Homo sapiens IGHV4OR15-8 Immunoglobulin heavy variable 4/OR15-8 (non-functional) [A0A075B7B6]

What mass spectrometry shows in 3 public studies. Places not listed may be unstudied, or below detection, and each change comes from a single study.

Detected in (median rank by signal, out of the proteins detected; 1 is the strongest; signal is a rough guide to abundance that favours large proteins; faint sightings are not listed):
- uterine fluid [#960 of 2400 (1 study)]
- pancreatic neuroendocrine neoplasm [#4700 of 7000 (1 study)]

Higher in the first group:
- urine of adult people; CKD stage 3 vs healthy controls: 4.2× (n=6)
- urine of adult people; CKD stage 5 vs healthy controls: 10× (n=6)
- urine of adult people; CKD stage 5 vs CKD stage 1: 3.8× (n=9)